**Drosophila melanogaster rictor FI03615p**

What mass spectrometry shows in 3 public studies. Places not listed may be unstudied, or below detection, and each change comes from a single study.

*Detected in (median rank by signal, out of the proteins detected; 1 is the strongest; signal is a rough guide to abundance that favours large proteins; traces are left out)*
head; no. 3300 of 5800 (2 studies, 2900 to 3800)

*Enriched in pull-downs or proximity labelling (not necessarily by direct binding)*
Hrp48-GFP pull-down vs GFP alone [anti-GFP pull-downs from ovaries of transgenic Drosophila melanogaster flies]: quantified only in Hrp48 (n=3)
Vasa-GFP pull-down vs GFP alone [anti-GFP pull-downs from ovaries of transgenic Drosophila melanogaster flies]: quantified only in Vasa (n=3)